== Nop58 Nucleolar protein 58, Mus musculus [Q6DFW4] (entries 1 to 210 of 421) ==

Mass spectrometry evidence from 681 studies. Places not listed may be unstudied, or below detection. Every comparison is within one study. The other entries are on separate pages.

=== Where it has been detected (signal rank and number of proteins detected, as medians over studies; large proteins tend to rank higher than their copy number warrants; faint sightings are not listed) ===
  activated B cells; rank 210 of 7800 (2 studies, 150 to 260)
  spleen B cells; rank 180 of 5900 (2 studies, 170 to 190)
  B cells; rank 190 of 6000 (3 studies, 160 to 360)
  naive CD8+ T cells; rank 180 of 4700 (2 studies, 100 to 250)
  Th2 cells; rank 240 of 7200 (2 studies, 71 to 410)
  cortical neurons (Mus musculus with West Nile virus); rank 210 of 4800 (1 study)
  E0771 cells; rank 240 of 6000 (1 study)
  preCFU-E bone marrow progenitors; rank 210 of 4400 (1 study)
  hepatoma cells; rank 300 of 8600 (1 study)
  activated CD4+ T cells; rank 230 of 4600 (2 studies, 200 to 260)
  preMegE bone marrow progenitors; rank 240 of 4200 (1 study)
  ML-1 cells; rank 320 of 7000 (1 study)
  marginal zone B cells; rank 290 of 4900 (1 study)
  splenic marginal zone B cells; rank 290 of 4900 (1 study)
  gastruloids; rank 320 of 5000 (1 study)
  lymph node T cells; rank 380 of 7000 (1 study)
  Ba/F3 cells; rank 320 of 4900 (3 studies, 280 to 450)
  Y1 cells; rank 270 of 3400 (1 study)
  blood progenitor cells; rank 430 of 8300 (1 study)
  MutuDC cells; rank 380 of 6400 (1 study)
  LLC cells; rank 360 of 5500 (1 study)
  CD8+ T cells; rank 400 of 6500 (15 studies, middle half 240 to 430)
  head; rank 380 of 5800 (1 study)
  embryo; rank 380 of 5700 (1 study)
  hematopoietic stem cells; rank 200 of 1500 (3 studies, 190 to 320)
  Pfa1 cells; rank 320 of 4100 (1 study)
  splenic CD4+ T cells; rank 210 of 1700 (1 study)
  pluripotent stem cells; rank 430 of 7000 (1 study)
  T-cell blasts; rank 340 of 4100 (1 study)
  AML12 cells; rank 340 of 4100 (3 studies, 250 to 820)
  Neuro-2a cells; rank 390 of 5200 (4 studies, 270 to 730)
  IMG microglial cells; rank 480 of 7700 (2 studies, 330 to 630)
  cytotoxic T cells; rank 450 of 6600 (5 studies, 420 to 500)
  CD4+ T cells; rank 440 of 6100 (9 studies, middle half 290 to 540)
  embryonic stem cells; rank 410 of 4900 (26 studies, middle half 280 to 520)
  naive CD4+ T cells; rank 340 of 3500 (4 studies, 230 to 420)
  T cells; rank 420 of 5100 (4 studies, 180 to 530)
  lineage-negative bone marrow cells; rank 370 of 4000 (1 study)
  bone marrow pro/pre-B cells; rank 390 of 4200 (1 study)
  colon epithelium (Mus musculus with Citrobacter rodentium); rank 490 of 6300 (1 study)
  fibroblasts; rank 490 of 6400 (2 studies, 250 to 740)
  natural killer cells; rank 430 of 4600 (2 studies, 420 to 440)
  LM3 cells; rank 490 of 5800 (1 study)
  primary myoblasts; rank 460 of 5000 (2 studies, 330 to 590)
  kidney medullary cells; rank 420 of 4200 (1 study)
  hematopoietic progenitor cells; rank 530 of 6600 (1 study)
  AML cells; rank 500 of 5600 (1 study)
  anterior presomitic mesoderm; rank 580 of 7500 (1 study)
  muscle satellite cells; rank 350 of 2700 (1 study)
  Th17 cells; rank 460 of 4600 (2 studies, 240 to 680)
  spermatogonia; rank 540 of 5900 (2 studies, 440 to 650)
  somites; rank 610 of 7500 (1 study)
  EpH4 cells; rank 300 of 1800 (1 study)
  lung adenocarcinoma cells; rank 530 of 5500 (1 study)
  posterior presomitic mesoderm; rank 640 of 7400 (1 study)
  CT26 cells; rank 350 of 2100 (1 study)
  peritoneal exudate cells; rank 520 of 4700 (1 study)
  small cell lung cancer cells; rank 580 of 5700 (1 study)
  BV-2 cells; rank 600 of 6100 (4 studies, 380 to 820)
  bone marrow inflammatory monocytes; rank 630 of 6700 (1 study)
  intestinal organoids; rank 520 of 4600 (3 studies, 370 to 920)
  spinal cord stem cell cultures; rank 550 of 4900 (1 study)
  CLU177 cells; rank 510 of 4100 (1 study)
  embryo head; rank 690 of 7400 (1 study)
  forebrain excitatory neurons; rank 550 of 4700 (1 study)
  glomerular endothelial cells; rank 510 of 4000 (1 study)
  thymus; rank 710 of 7800 (3 studies, 670 to 2300)
  dendritic cells; rank 190 of 560 (1 study)
  cecal submucosal edema; rank 380 of 2100 (1 study)
  retinal progenitor cells; rank 580 of 4700 (1 study)
  muscle stem cells; rank 660 of 5900 (2 studies, 530 to 780)
  NIH-3T3 cells; rank 590 of 4600 (8 studies, middle half 460 to 660)
  PMJ2-R cells; rank 170 of 370 (1 study)
  spermatocytes; rank 750 of 7000 (1 study)
  reprogrammed hepatocytes; rank 560 of 3800 (1 study)
  Paneth cells; rank 640 of 4600 (1 study)
  embryonic fibroblasts; rank 670 of 4800 (26 studies, middle half 490 to 810)
  glomeruli; rank 960 of 9700 (1 study)
  ileum; rank 760 of 6100 (1 study)
  NSC-34 cells; rank 770 of 6300 (1 study)
  splenic red pulp macrophages; rank 780 of 6400 (1 study)
  MEF cells; rank 700 of 5100 (1 study)
  blastocyst; rank 540 of 3100 (4 studies, 440 to 910)
  bone marrow monocytes; rank 630 of 4100 (1 study)
  MH22a cells; rank 790 of 6300 (1 study)
  Paneth cells (Mus musculus with Salmonella enterica); rank 670 of 4600 (1 study)
  γδT17 cells; rank 780 of 6100 (1 study)
  spleen; rank 790 of 6100 (13 studies, middle half 550 to 1600)
  gastric epithelial cells; rank 680 of 4400 (1 study)
  spinal cord macrophages; rank 940 of 8400 (1 study)
  preosteoclasts; rank 780 of 5600 (1 study)
  GT1-7 cells; rank 680 of 4200 (1 study)
  iKras PDAC cells; rank 760 of 5100 (1 study)
  neural retina; rank 840 of 6200 (2 studies, 760 to 910)
  N9 microglia; rank 850 of 6300 (1 study)
  intestinal epithelial cells; rank 910 of 7300 (1 study)
  activated splenocytes; rank 760 of 5000 (1 study)
  NCU10K cells; rank 640 of 3600 (1 study)
  peritoneal mast cells; rank 740 of 4700 (1 study)
  lung tumor-derived cells; rank 460 of 1800 (1 study)
  osteoclasts; rank 640 of 3400 (1 study)
  lymph node fibroblastic reticular cells; rank 580 of 2800 (1 study)
  pre-B cells; rank 610 of 3000 (2 studies, 360 to 860)
  Hoxb8-FL cells; rank 570 of 2600 (1 study)
  CGR8 cells; rank 870 of 6000 (1 study)
  ovary; rank 930 of 6900 (2 studies, 600 to 1300)
  pancreatic cancer organoids; rank 800 of 5100 (1 study)
  cancer-associated fibroblasts; rank 850 of 5500 (1 study)
  leukemia stem cells; rank 890 of 6100 (2 studies, 450 to 1300)
  B16 cells; rank 860 of 5600 (1 study)
  cortical thymic epithelial cells; rank 620 of 2900 (1 study)
  distal colon; rank 890 of 6000 (1 study)
  neocortex; rank 840 of 5100 (1 study)
  pulmonary artery smooth muscle cells; rank 550 of 2200 (1 study)
  mesangial cells; rank 690 of 3500 (1 study)
  mIMCD-3 cells; rank 850 of 5100 (2 studies, 330 to 1400)
  cortical GFP-negative cells; rank 750 of 3900 (2 studies, 740 to 760)
  liver-recruited macrophages; rank 810 of 4600 (1 study)
  BMA3.1A7 cells; rank 890 of 5500 (1 study)
  cardiac endothelial cells; rank 560 of 2100 (1 study)
  Hoxb8 progenitor cells; rank 830 of 4800 (1 study)
  mini-oocytes; rank 940 of 6000 (1 study)
  proximal colon; rank 930 of 5900 (1 study)
  Pfa1 embryonic fibroblasts; rank 540 of 1900 (1 study)
  neural stem cells; rank 740 of 3600 (4 studies, 320 to 1500)
  lung tumor; rank 880 of 5000 (2 studies, 470 to 1300)
  3T3-L1 adipocytes; rank 680 of 3000 (1 study)
  LSK hematopoietic stem and progenitor cells; rank 490 of 1500 (1 study)
  lung fibroblasts; rank 1100 of 7100 (1 study)
  pancreas; rank 1100 of 7400 (2 studies, 920 to 1300)
  skin fibroblasts; rank 940 of 5400 (1 study)
  peritoneal macrophages; rank 1100 of 6800 (1 study)
  colon epithelial cells; rank 890 of 4700 (5 studies, 600 to 1100)
  cortical cultures (Mus musculus with Human alphaherpesvirus 1); rank 840 of 4100 (1 study)
  podocytes; rank 980 of 5500 (2 studies, 560 to 1400)
  cortical projection neurons; rank 500 of 1400 (1 study)
  fetal liver HSPCs; rank 810 of 3800 (1 study)
  immortalized bone marrow-derived macrophages; rank 890 of 4400 (5 studies, 480 to 1100)
  activated T cells; rank 640 of 2300 (1 study)
  small intestine epithelium; rank 880 of 4200 (2 studies, 820 to 940)
  kidney glomerulus; rank 1300 of 8800 (1 study)
  large intestine; rank 1200 of 7300 (1 study)
  C2C12 cells; rank 1200 of 7200 (1 study)
  blood basophils; rank 830 of 3700 (1 study)
  J774A.1 cells; rank 1100 of 5900 (1 study)
  paw skin; rank 1100 of 6900 (2 studies, 1000 to 1300)
  bone marrow; rank 920 of 4400 (4 studies, 580 to 1700)
  microglia; rank 1100 of 6000 (9 studies, middle half 580 to 1700)
  macrophages; rank 1000 of 5500 (2 studies, 780 to 1300)
  B16-F10 cells; rank 1200 of 7400 (1 study)
  colon (Mus musculus with Citrobacter rodentium); rank 980 of 4700 (1 study)
  bEnd.3 cells; rank 1000 of 5300 (2 studies, 480 to 1600)
  pericytes; rank 1000 of 5000 (1 study)
  neural progenitor cells; rank 710 of 2400 (3 studies, 540 to 730)
  RAW264.7 cells; rank 1000 of 4900 (5 studies, 260 to 1600)
  forebrain; rank 1300 of 7600 (1 study)
  MIN6 cells; rank 1100 of 5600 (2 studies, 520 to 1700)
  cortical neurons; rank 1000 of 4900 (9 studies, middle half 640 to 1700)
  immortalized macrophages; rank 880 of 3400 (2 studies, 450 to 1300)
  pancreatic cancer cells; rank 1300 of 7100 (1 study)
  diaphragm; rank 1200 of 6100 (1 study)
  RIL-175 cells; rank 670 of 1900 (1 study)
  tenocytes; rank 1200 of 6200 (1 study)
  primary neurons; rank 1500 of 9200 (1 study)
  alveolar macrophages; rank 980 of 4000 (1 study)
  TtT/GF cells; rank 700 of 2000 (1 study)
  mammary tumor cells; rank 830 of 2800 (2 studies, 470 to 1200)
  tail tendon; rank 760 of 2300 (1 study)
  inhibitory forebrain neurons; rank 980 of 3800 (1 study)
  cultured microglia; rank 1300 of 7000 (1 study)
  Hepa 1-6 cells; rank 1300 of 6100 (2 studies, 760 to 1800)
  cortical cultures; rank 830 of 2700 (2 studies, 550 to 1100)
  mast cells; rank 1300 of 6600 (1 study)
  back skin; rank 990 of 3600 (1 study)
  pancreatic epithelial cells; rank 1200 of 5400 (1 study)
  forepaw; rank 980 of 3500 (1 study)
  C2C12 myotubes; rank 1200 of 5400 (2 studies, 950 to 1500)
  intestinal crypt (Paneth cell-enriched); rank 530 of 1000 (1 study)
  small intestine; rank 1300 of 6000 (2 studies, 1200 to 1400)
  hepatocytes; rank 1100 of 3900 (5 studies, 540 to 2300)
  alveolar type 2 cells; rank 1000 of 3700 (1 study)
  stomach; rank 1500 of 7700 (3 studies, 1200 to 1700)
  RAW264.7 cells (Mus musculus with Streptococcus suis); rank 920 of 2800 (1 study)
  neuroblastoma tumor; rank 1600 of 8200 (2 studies, 630 to 2500)
  spleen T cells; rank 1100 of 3300 (1 study)
  dentate gyrus granule cell layer; rank 1200 of 3700 (1 study)
  mixed forebrain culture; rank 1100 of 3300 (1 study)
  cardiac outflow tract; rank 1500 of 6200 (1 study)
  lung neutrophils; rank 1200 of 4000 (2 studies, 1100 to 1400)
  retina; rank 1200 of 3800 (14 studies, middle half 1000 to 1500)
  liver sinusoidal endothelial cells; rank 1600 of 6500 (1 study)
  bone marrow-derived macrophages; rank 1400 of 5100 (11 studies, middle half 920 to 1700)
  morula; rank 1200 of 3500 (2 studies, 960 to 1400)
  ear dermis; rank 910 of 2000 (1 study)
  spinal cord neural stem cells; rank 1500 of 5400 (1 study)
  cerebellum; rank 1600 of 5700 (8 studies, middle half 1400 to 2100)
  kidney abscess (Mus musculus with Staphylococcus aureus); rank 940 of 2100 (1 study)
  oocytes; rank 1200 of 3700 (3 studies, 920 to 2400)
  colon absorptive progenitor cells; rank 840 of 1600 (1 study)
  pancreatic islets; rank 1600 of 5900 (5 studies, 1100 to 1900)
  round spermatids; rank 1600 of 6100 (2 studies, 1500 to 1700)
  glomerulus; rank 1500 of 5100 (4 studies, 1000 to 1900)
  jejunum; rank 1600 of 5400 (3 studies, 850 to 3600)
  colon crypt stem cells; rank 840 of 1600 (1 study)
  lacrimal gland; rank 810 of 1500 (1 study)
  bone marrow-derived dendritic cells; rank 1100 of 2900 (2 studies, 920 to 1300)
  intestinal villus; rank 680 of 1000 (1 study)
  cerebral microvessels; rank 1000 of 2300 (1 study)
  testis; rank 1600 of 5500 (8 studies, middle half 1400 to 2000)
  lens; rank 1200 of 3100 (2 studies, 640 to 1800)